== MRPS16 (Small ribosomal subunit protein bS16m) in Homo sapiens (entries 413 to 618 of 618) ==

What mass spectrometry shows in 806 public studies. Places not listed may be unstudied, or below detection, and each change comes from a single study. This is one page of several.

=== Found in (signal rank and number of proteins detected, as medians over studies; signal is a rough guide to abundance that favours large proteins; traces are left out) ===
  synovial fibroblasts	rank 3500 of 6000 (1 study)
  lung tumor	rank 3800 of 6800 (2 studies, 3700 to 3800)
  naive T cells	rank 3300 of 5400 (1 study)
  HUVEC-CS cells	rank 3500 of 5900 (1 study)
  HLE-B3 cells	rank 3100 of 4600 (1 study)
  pancreas	rank 3600 of 6300 (2 studies)
  EGI-1 cells	rank 3500 of 5800 (1 study)
  JeKo-1 cells	rank 3500 of 5500 (1 study)
  Ewing sarcoma xenograft tumors (Homo sapiens with Mus musculus)	rank 3500 of 5600 (1 study)
  dermal lymphatic endothelial cells	rank 3200 of 4600 (1 study)
  fibroblasts (Homo sapiens with Human betaherpesvirus 5)	rank 3900 of 6900 (1 study)
  ovarian clear cell carcinoma cells	rank 3700 of 6100 (1 study)
  hTERT RPE-1 cells	rank 4000 of 7100 (3 studies, 1700 to 4300)
  CD34+ hematopoietic stem/progenitor cells	rank 3900 of 7000 (1 study)
  Ishikawa cells	rank 3900 of 6800 (1 study)
  hepatic stellate cells	rank 3800 of 6400 (1 study)
  head and neck squamous cell carcinoma tumor	rank 4500 of 9200 (1 study)
  choroid plexus organoids	rank 3800 of 6300 (1 study)
  pluripotent stem cells	rank 3600 of 5600 (1 study)
  fibroblasts (Homo sapiens with human cytomegalovirus)	rank 3900 of 6600 (1 study)
  prefrontal cortex	rank 4400 of 8500 (1 study)
  BT-549 cells	rank 4100 of 7200 (2 studies, 3400 to 4800)
  brain organoids (Homo sapiens with Oropouche virus)	rank 3500 of 5200 (1 study)
  iPSC-derived neural cells	rank 4400 of 8300 (1 study)
  Hs 578T cells	rank 3800 of 5800 (1 study)
  HCCLM3 cells	rank 3800 of 5800 (1 study)
  HMC3 cells	rank 4500 of 8100 (2 studies, 3300 to 5700)
  breast	rank 4300 of 7300 (1 study)
  OCI-Ly1 cells	rank 4400 of 7900 (1 study)
  ARPE-19 cells	rank 4100 of 6600 (2 studies, 3200 to 4900)
  cerebral cortex	rank 3800 of 5600 (3 studies, 3000 to 3900)
  LM2 cells	rank 4300 of 7100 (1 study)
  kidney tubulointerstitium	rank 4200 of 6800 (1 study)
  urothelial cells (Homo sapiens with BK polyomavirus)	rank 4500 of 7500 (1 study)
  hippocampal graft (Homo sapiens with Mus musculus)	rank 4500 of 7600 (1 study)
  urothelial cells	rank 4500 of 7500 (1 study)
  COR-L24 cells	rank 4800 of 8500 (1 study)
  MEL202 R625G-DEG cells	rank 4700 of 7900 (1 study)
  lentoid bodies	rank 5000 of 8700 (1 study)
  U1 cells (Homo sapiens with Human immunodeficiency virus 1)	rank 4300 of 6400 (1 study)
  NCI-H929 cells	rank 5000 of 8500 (1 study)
  GP2d cells	rank 4300 of 6200 (1 study)
  THP-1 macrophages (Homo sapiens with Vaccinia virus)	rank 4600 of 7200 (1 study)
  BJ-5ta cells	rank 4400 of 6400 (1 study)
  iPSC-derived midbrain progenitor cells	rank 4500 of 6700 (1 study)
  cultured breast cell line	rank 4700 of 6900 (1 study)
  foreskin fibroblasts	rank 4800 of 7200 (1 study)
  renal proximal tubular epithelial cells	rank 4900 of 7500 (1 study)
  embryoid bodies	rank 4900 of 7200 (1 study)
  HFFF-TERT fibroblasts (Homo sapiens with human cytomegalovirus)	rank 4900 of 7300 (1 study)
  articular chondrocytes	rank 4900 of 7200 (1 study)
  renal proximal tubular epithelial cells (Homo sapiens with BK polyomavirus)	rank 5100 of 7500 (1 study)
  KBM-7 cells	rank 5200 of 7500 (1 study)
  NALM-6 cells	rank 5400 of 8100 (1 study)
  D283 Med cells	rank 6400 of 9600 (1 study)

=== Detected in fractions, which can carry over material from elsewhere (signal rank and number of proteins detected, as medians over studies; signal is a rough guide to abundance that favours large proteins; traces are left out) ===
  K562 cells, mitochondria	rank 130 of 3100 (1 study)
  HEK293T cells, mitochondria	rank 280 of 2800 (3 studies, 230 to 440)
  DOK cells, migrasomes	rank 260 of 2300 (1 study)
  16HBE14o- cells, microvesicles	rank 360 of 3800 (1 study)
  K562 cells, mitochondria soluble fraction	rank 280 of 2200 (1 study)
  HEK293T cells, mitoribosomes	rank 160 of 580 (1 study)
  U2OS cells, mitochondrial membranes	rank 400 of 3600 (1 study)
  induced pluripotent stem cells, mitochondria-enriched membranes	rank 410 of 3300 (1 study)
  U2OS cells, mitochondria-enriched membranes	rank 490 of 3900 (1 study)
  mammary epithelial cells, ribosomes	rank 260 of 880 (1 study)
  HEK293 cells, mitochondria	rank 650 of 3100 (4 studies, 110 to 670)
  HEK293F cells, microsomes	rank 800 of 3500 (1 study)
  HEK293 cells, polysome fractions 9-10	rank 750 of 2900 (1 study)
  MDA-MB-231 cells, membranes	rank 1100 of 4300 (1 study)
  PC-3 cells, membranes	rank 1200 of 4600 (1 study)
  16HBE14o- cells, microvesicles (Homo sapiens with Mycobacteroides abscessus)	rank 1200 of 4500 (1 study)
  HCT116 cells, nucleus	rank 1300 of 4700 (1 study)
  IMR-90 cells, insoluble fraction	rank 1700 of 7300 (1 study)
  engineered vascular tissue, ECM-enriched extract (guanidine)	rank 1900 of 7800 (1 study)
  engineered vascular tissue, soluble extract	rank 2300 of 8100 (1 study)

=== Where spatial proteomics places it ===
  mitochondrion	U2OS cells, Flp-In 293 cells, MRC-5 cells, fibroblasts, HFFF2 cells, HEK293 cells, THP-1 cells, iNeurons, iPSC-CMs, A549 cells

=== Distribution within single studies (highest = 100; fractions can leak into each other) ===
  SK-BR-3 cells 100, BT-549 cells 73, HCC1569 cells 70, HCC1937 cells 70, down to HCC70 cells 56
  T47D cells 100, CAL-51 cells 71, HCC1419 cells 69, MDA-MB-157 cells 68, down to HCC1143 cells 55
  EBV B lymphoblastoid cells cell surface 100, RS4;11 cells cell surface 56, REH cells cell surface 52, KOPN-8 cells cell surface 30
  PLB-985 cells 100, HL-60 cells 94, ME-1 cells 71, SD-1 cells 60, down to UT-7 cells 25
  KYSE-270 cells 100, SU.86.86 cells 67, TT cells 37, COR-L24 cells 19
  HepG2 cells 100, PH5CH hepatocytes 90, HuH-1 cells 74, HuH-6 cells 69, down to Huh7 cells 46
  K562 cells 100, NCI-H1975 cells 77, BLM cells 73, SK-MEL-2 cells 72, down to LPS141 cells 46
  SW1990 cells 100, MIA PaCa-2 cells 47, PANC-1 cells 26, Panc 10.05 cells 25, down to HPAC cells 21
  LNCaP cells 100, MCF7 cells 33, U2OS cells 27, Jurkat cells 22, down to HEK293 cells 5
  HepG2 cells 100, PH5CM-LTb1 cells 90, PH5CH cells 90, PH5CH-LTm cells 88, down to Huh7 cells 46
  JHOC-5 cells 100, NIH:OVCAR-3 cells 100, ES-2 cells 95, OVSAHO cells 93, down to CaOV3 cells 35
  fractions of MDA-MB-231 cells: motile vesicles 100, large extracellular vesicles 63, blebbisomes 44, small extracellular vesicles 3

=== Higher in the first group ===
  primary human brain astrocytes cultured from healthy cortical tissue | SARS-CoV-2 infection vs mock | 1.3x (n=3)
  primary human brain astrocytes cultured from healthy cortical tissue | HIV-1 and SARS-CoV-2 co-infection vs mock | 1.3x (n=3)
  primary B cells isolated from human peripheral blood and cultured | EBV infection (4 days) vs uninfected | 1.8x (n=3)
  primary B cells isolated from human peripheral blood and cultured | EBV infection (7 days) vs uninfected | 1.7x (n=3)
  primary B cells isolated from human peripheral blood and cultured | EBV infection (14 days) vs uninfected | 1.5x (n=3)
  chromatin fraction of human BLaER1 cells | 24 h after induction vs uninduced, both DMSO vehicle | 2x (n=3)
  surgically resected breast tissue from patients with triple-negative breast cancer | triple-negative breast tumor vs matched adjacent non-tumor tissue | 1.5x (n=9)
  10-week cortical organoids differentiated from human induced pluripotent stem cells vs human induced pluripotent stem cells (UCLiOO017-A-1 line) | cortical organoids (IDMA medium) vs undifferentiated iPSCs | 2.2x (n=3)
  10-week cortical organoids differentiated from human induced pluripotent stem cells vs human induced pluripotent stem cells (UCLiOO017-A-1 line) | cortical organoids (BrainPhys medium) vs undifferentiated iPSCs | 5.2x (n=3)
  adipocytes differentiated in culture from stromal vascular fraction cells of human subcutaneous adipose tissue | rosiglitazone vs solvent control | 2.5x (n=7)
  human HEK293T cells | cysteine-free medium vs complete medium (24 h) | 1.6x (n=4)
  human HEK293T cells | MG132 vs DMSO in cysteine-free medium | 2.6x (n=4)
  human HEK293T cells | MLN4924 vs DMSO in cysteine-free medium | 2.3x (n=4)
  human HFF-1 foreskin fibroblasts | HCMV infection (72 h) vs mock, in wild-type cells | 2x (n=4)
  human HFF-1 foreskin fibroblasts | HCMV infection (72 h) vs mock, in ZAP knockout cells | 1.5x (n=4)
  immortalized human gingival keratinocyte HGEK-16 cells | HK83 Δtle5 Δglh vs wild-type HK83, both with A. actinomycetemcomitans JP2 | 2x (n=6)
  human HMC3 microglial cells | narciclasine (24 h) vs DMSO | 1.7x (n=3)
  human HMC3 microglial cells | Torin2 (24 h) vs DMSO | 2.1x (n=3)
  NP-40-insoluble fraction of human IMR90 lung fibroblasts | replicative senescent vs proliferative | 1.7x (n=4)
  human iPSC-derived cardiomyocytes | day 60 vs day 5 of maturation, wild type | 2.9x (n=3)
  human Ff-I01 iPSCs differentiated into hepatocyte-like cells in 2D culture | day 7 of differentiation vs day 0 iPSCs | 1.5x (n=3)
  human Ff-I01 iPSCs differentiated into hepatocyte-like cells in 2D culture | day 11 of differentiation vs day 0 iPSCs | 1.3x (n=3)
  human Ff-I01 iPSCs differentiated into hepatocyte-like cells in 2D culture | day 13 of differentiation vs day 0 iPSCs | 1.7x (n=3)
  human Ff-I01 iPSCs differentiated into hepatocyte-like cells in 2D culture | day 17 of differentiation vs day 0 iPSCs | 2.6x (n=2)
  human Ff-I01 iPSCs differentiated into hepatocyte-like cells in 2D culture | day 21 of differentiation vs day 0 iPSCs | 1.7x (n=3)
  human K562 chronic myeloid leukemia cells and their imatinib-resistant derivative ImR | imatinib-resistant ImR vs parental K562, both drug-free | 1.5x (n=4)
  liver tissue from patients with hepatocellular carcinoma | hepatocellular carcinoma tumor vs adjacent non-tumor tissue | 2x (n=124)
  immune cell-depleted cell pellets (tumor, hepatocyte and stromal cells) from liver tissue of patients with hepatocellular carcinoma | hepatocellular carcinoma tumor vs adjacent non-tumorous liver | 1.6x (n=29)
  human MM.1S multiple myeloma cells | E14 (1 µM, 18 h) vs DMSO | 1.8x (n=4)
  pancreatic cells differentiated in vitro from human embryonic stem cell line HUES8 | day 59 duct-like organoids vs day 13 pancreatic progenitors | 1.4x (n=3)
  human RPE1 cells arrested in G1 with palbociclib | enlarged cells vs contact-inhibited cells, both in palbociclib for 6 days | 1.4x (n=3)
  in vitro differentiated human SGBS adipocytes | 10 µM TCBPS vs DMSO (8 days) | 1.7x (n=4)
  human SH-SY5Y neuroblastoma cells | retinoic acid in 10% FBS for 6 days vs undifferentiated | 1.5x (n=3)
  chromatin fraction of human U2OS cells | H2O2 (60 min) vs untreated | 1.9x (n=4)

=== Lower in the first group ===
  primary normal human bronchial epithelial cells (NHBE) grown in culture | SARS-CoV infection vs mock, both vehicle-treated | 1.6x (n=6)
  human BT-549 breast cancer cells vs human MCF-10A breast epithelial cells | BT-549 triple-negative breast cancer cells vs non-tumorigenic MCF-10A cells | 2.4x (n=9)
  human Calu-3 cells | SARS-CoV-2 infection (24 h) vs mock | 1.3x (n=3)
  cultured human cancer cells | IMT1 (96 h) vs untreated | 2.1x (n=5)
  engineered cardiac microtissues from human embryonic stem cell-derived cardiomyocytes and fibroblasts | hESC-macrophage engraftment vs no macrophages, day 3 | 1.8x (n=7)
  human cerebral organoids derived from stem cells | day 43 vs day 0 of differentiation | 1.6x (n=4)
  human cerebral organoids derived from stem cells | day 70 vs day 0 of differentiation | 1.7x (n=4)
  human cerebral organoids derived from stem cells | day 120 vs day 0 of differentiation | 1.8x (n=4)
  human neural stem cells differentiated in culture for 14 days vs human neural stem cells in culture | 14 days of differentiation (PBS) vs undifferentiated | 1.6x (n=3)
  human DU145 prostate cancer cells | GC7 vs untreated | 5.3x (n=3)
  embryoid bodies differentiated from human HS980 embryonic stem cells vs human HS980 embryonic stem cells | embryoid body differentiation vs undifferentiated stem cells | 1.4x (n=3)
  patient-derived GNS166 glioma stem cells cultured as adherent neural stem cell cultures | 5 µM FRB44 vs untreated | 1.6x (n=4)
  mitochondria isolated from human HEK293 cells | GTPBP8 knockout vs wild type | 1.7x (n=3)
  human HEK293 cells | MFN2 knockout vs wild type | 1.6x (n=5)
  human HEK293 cells | COX6B1 knockout vs wild type | 2.1x (n=3)
  human HEK293 cells | ATP5F1B knockout vs wild type | 1.7x (n=3)
  human HEK293T cells | chronic heat stress 39 °C for 4 days vs 37 °C, wild type | 1.5x (n=3)
  human HEK293T cells | chronic heat stress 39 °C for 4 days vs 37 °C, Hsp90α knockout | 2x (n=3)
  human HEK293T cells | chronic heat stress 39 °C for 1 day vs 37 °C, Hsp90β knockout | 1.5x (n=3)
  human HEK293T cells | chronic heat stress 39 °C for 4 days vs 37 °C, Hsp90β knockout | 2x (n=3)
  immature hepatocytes (day 16 of differentiation) derived from human embryonic stem cells | HNF4A DNA-binding domain deletion vs wild type, at day 16 | 1.9x (n=4)
  human hTERT RPE-1 retinal pigment epithelial cells | ionizing radiation-induced senescence vs proliferating cells | 1.7x (n=4)
  H9 human embryonic stem cells differentiating into induced neurons by NGN2 induction | day 2 vs day 0 of neuronal differentiation | 1.3x (n=2)
  H9 human embryonic stem cells differentiating into induced neurons by NGN2 induction | day 6 vs day 0 of neuronal differentiation | 1.4x (n=2)
  H9 human embryonic stem cells differentiating into induced neurons by NGN2 induction | day 10 vs day 0 of neuronal differentiation | 1.4x (n=2)
  H9 human embryonic stem cells differentiating into induced neurons by NGN2 induction | day 12 vs day 0 of neuronal differentiation | 1.7x (n=2)
  NP-40-soluble proteins of human K562 cells | heat shock (2 h recovery) vs mock shock | 1.3x (n=3)
  lysosomes isolated by Lyso-IP from human K562 CRISPRi cells (total lysosomal extract) | ATP6V1E1 knockdown vs non-targeting control | 1.6x (n=3)
  human MDA-MB-231 triple-negative breast cancer cells | TR-57 (150 nM, 48 h) vs DMSO vehicle | 11x (n=11)
  human MDA-MB-231 breast cancer cells vs human MCF-10A breast epithelial cells | MDA-MB-231 triple-negative breast cancer cells vs non-tumorigenic MCF-10A cells | 2.9x (n=9)
  human high-grade serous ovarian cancer cells | BCL2 inhibitor (72 h) vs DMSO | 2x (n=3)
  human ReNcell neural stem cells differentiated into neurons | day 8 vs day 0 of neuronal induction, 2D culture | 1.3x (n=2)

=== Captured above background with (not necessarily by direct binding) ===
  TRIM25 co-immunoprecipitations from TRIM25-knockout human 293T cells with doxycycline-inducible TRIM25 | TRIM25-R54P vs no TRIM25 (knockout), 32 h after Sindbis virus infection | 3.4x (n=3)
  co-immunoprecipitations from human A549-ACE2 cells | anti-SND1 pull-down vs IgG, uninfected cells | 2.2x (n=2)
  streptavidin pull-downs of biotinylated proteins from human cells with doxycycline-inducible TurboID fusions | RAF1 K375M-TurboID vs GFP-TurboID, both in full medium | quantified only in K375M full medium (n=3)
  streptavidin pull-downs of biotinylated proteins from human cells with doxycycline-inducible TurboID fusions | RAF1 K375M-TurboID vs GFP-TurboID, both serum starved for 20 h | 5.2x (n=3)
  streptavidin pull-downs of biotinylated proteins from human cells with doxycycline-inducible TurboID fusions | RAF1 catalytic domain-TurboID vs GFP-TurboID, both in full medium | quantified only in CAT full medium (n=3)
  streptavidin pull-downs of biotinylated proteins from human cells with doxycycline-inducible TurboID fusions | RAF1 catalytic domain-TurboID vs GFP-TurboID, both serum starved for 20 h | 2.7x (n=3)
  anti-FLAG pull-downs from human cultured cells | FLAG-DICER pull-down vs empty vector pull-down, both with control siRNA | quantified only in DICER siCTRL (n=3)
  streptavidin bead pull-downs from lysates of differentiated human KM571 muscle cells | LNA phosphorothioate SSO pull-down vs beads alone | quantified only in LNA SSO (n=3)
  streptavidin bead pull-downs from lysates of differentiated human KM571 muscle cells | 2'MOE phosphorothioate SSO pull-down vs beads alone | quantified only in 2'MOE SSO (n=3)
  streptavidin bead pull-downs from lysates of differentiated human KM571 muscle cells | tcDNA phosphorothioate SSO pull-down vs beads alone | quantified only in tcDNA SSO (n=3)
  streptavidin bead pull-downs from lysates of differentiated human KM571 muscle cells | tcDNA TSB-T3 pull-down vs beads alone | quantified only in tcDNA TSB-T3 (n=3)
  anti-RING1B pull-downs from human fibroblasts vs anti-IgG pull-downs from human fibroblasts | RING1B pull-down vs IgG control, cycling cells | quantified only in Cycling RING1B (n=3)
  anti-RING1B pull-downs from human fibroblasts vs anti-IgG pull-downs from human fibroblasts | RING1B pull-down vs IgG control, quiescent cells | quantified only in Quiescent RING1B (n=3)
  tagged-bait pull-downs from human Flp-In T-REx 293 cells | ADAR1 p110 wild-type bait vs GFP control bait, no interferon | quantified only in p110 WT untreated (n=3)
  tagged-bait pull-downs from human Flp-In T-REx 293 cells | ADAR1 p150 wild-type bait vs GFP control bait, no interferon | quantified only in p150 WT untreated (n=2)
  tagged-bait pull-downs from human Flp-In T-REx 293 cells | ADAR1 p150 EAA mutant bait vs GFP control bait, no interferon | quantified only in p150 EAA untreated (n=3)
  GFP-Trap pull-downs from the membranous fraction of human Hap1 cells | STG-p62 pull-down vs p62 knockout pull-down | 2.7x (n=3)
  streptavidin pull-downs of biotin-labelled proteins from human HEK293 cells expressing mitochondrial matrix-targeted APEX2 | MTS-APEX2 labelling pull-down vs negative control | quantified only in MTS-APEX2 (n=3)
  pull-downs with recombinant K57A-Rlig1 from lysates of human HEK293 Rlig1-knockout cells vs pull-downs with beads alone from lysates of human HEK293 Rlig1-knockout cells | K57A-Rlig1 pull-down vs bead control, menadione-treated cells | 2.7x (n=3)
  antibody-guided proximity-labeling pull-downs from human HEK293T cells | anti-TOMM20 antibody vs control IgG | 5.8x (n=3)
  Strep-Tactin pull-downs from human HEK293T cell lysate | H1.2 pull-down vs empty beads | 73x (n=3)
  Strep-tag pull-downs from human HEK293T cell lysate with recombinant H1.2 bait vs Strep-tag pull-downs from human HEK293T cell lysate with no bait protein | H1.2 pull-down vs beads only | 82x (n=3)
  anti-GFP pull-downs from human HEK293T cells transiently expressing GFP-fusion proteins | GFP-TRIB3 pull-down vs GFP alone | 7.4x (n=3)
  anti-GFP pull-downs from human HEK293T cells transiently expressing GFP-fusion proteins | GFP-TRIB3 N-terminal deletion pull-down vs GFP alone | 5.5x (n=3)
  anti-FLAG pull-downs from human HEK293T cells | FLAG-SpCas9 wild type pull-down vs FLAG empty vector | quantified only in Cas9 WT (n=3)
  anti-HA pull-downs from human HEK293T cells transiently expressing HA-tagged proteins | HA-PRRC2B long pull-down vs HA-mCherry control | 2.5x (n=4)
  anti-FLAG pull-downs from human HEK293T cells expressing dCas9 and a CXCR4-targeting gRNA | MCP-BEL1-VP16x2 pull-down vs unfused MCP pull-down | 2.2x (n=4)
  anti-FLAG pull-downs from human HEK293T cells | Flag-YTHDC1 pull-down vs empty vector pull-down | 6.6x (n=3)
  anti-His magnetic bead pull-downs from lysates of human Huh7 cells | His-VHHp62 pull-down vs beads without VHHp62 | quantified only in WT VHHp62 (n=3)
  anti-HA pull-downs from human Huh7.5 hepatoma cells | HA-tagged IGF2BP2 pull-down vs empty-vector control pull-down, mock-infected | quantified only in IGF2BP2 mock (n=5)
  anti-HA pull-downs from human Huh7.5 hepatoma cells | HA-tagged IGF2BP2 pull-down vs empty-vector control pull-down, Zika virus-infected | quantified only in IGF2BP2 ZIKV (n=5)
  anti-FLAG pull-downs from nuclear extract of human induced pluripotent stem cells | MBD3-3xFLAG pull-down vs untagged control pull-down | quantified only in MBD3-FLAG (n=3)
  RNA-binding protein pull-downs from human Jurkat T cells co-incubated with EVs from RBE cells | EV RNA-tagged pull-down vs control, 1 h co-incubation | 3.9x (n=3)
  immunoprecipitates from human Kasumi-1 acute myeloid leukemia cells | anti-USP15 IP vs IgG IP, both after mitomycin C | quantified only in USP15 IP, MMC (n=4)
  immunoprecipitates from human MV4-11 acute myeloid leukemia cells | anti-USP15 IP vs IgG IP, both after mitomycin C | 3x (n=3)
  anti-FLAG pull-downs from human OVCAR5 cells | FLAG-CT45 pull-down vs FLAG alone | 3.6x (n=3)
  nuclear anti-HSL immunoprecipitates from human preadipocytes vs nuclear anti-IgG immunoprecipitates from human preadipocytes | nuclear HSL immunoprecipitation vs IgG control | quantified only in HSL IP (n=3)
  anti-GFP pull-downs from human U2OS (FRT) cells expressing GFP-tagged proteins | PARP1-GFP pull-down vs GFP alone, unirradiated | quantified only in PARP1 (n=4)
  anti-FLAG pull-downs from human U2OS cells overexpressing N-terminally FLAG-tagged constructs | FLAG-MRG15 wild type pull-down vs empty vector, no UV | 4.8x (n=2)
  anti-Cav-1 pull-downs from human XG-21 myeloma cells vs anti-IgG isotype control pull-downs from human XG-21 myeloma cells | Cav-1 pull-down vs IgG isotype control pull-down | quantified only in Cav-1 IP (n=5)

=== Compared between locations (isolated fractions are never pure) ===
  Homo sapiens CD4+ T cells | membrane/organelle fraction vs cytosol, resting cells | 4.3x higher (n=3)
  Homo sapiens foreskin fibroblasts | nuclear vs cytoplasmic fraction, mock-infected | 1.8x lower (n=3)
  Homo sapiens HEK293F cells | nuclear fraction vs cytoplasmic fraction | 1.9x higher (n=4)
  Homo sapiens | hepatic stellate cells vs hepatocytes | 4.2x lower (n=3)
  Homo sapiens iPSC-derived cortical neurons | neurites vs somata, wild-type ZNF804A | 2.4x lower (n=5)
  Homo sapiens | KURAMOCHI vs CAOV3 cells | 2.1x higher (n=6)
  extracellular vesicles from human MDA-MB-231 breast cancer cells | MoVes vs small EVs | 39x higher (n=3)
  Homo sapiens | PC3 vs 22RV1 cells, both vehicle controls in full medium | 1.9x lower (n=2)

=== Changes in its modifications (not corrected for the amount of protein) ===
  T130 phosphorylation (Q9Y3D3): human 59M ovarian cancer cells | CT45 siRNA vs control siRNA, untreated | 1.7x lower (n=4)
  T130 phosphorylation (Q9Y3D3): human RPE1 epithelial cells | DYRK1B-SFB overexpression (doxycycline, 36 h) vs DYRK1B control line | 2.3x higher (n=2)
  T130 phosphorylation (Q9Y3D3): human RPE-1 retinal pigment epithelial cells | DYRK1A(WT)-SFB overexpression vs parental | 1.4x higher (n=4)
  T130 phosphorylation (Q9Y3D3): human RPE-1 retinal pigment epithelial cells | kinase-dead DYRK1A(K188R)-SFB vs wild-type DYRK1A-SFB overexpression | 1.7x lower (n=4)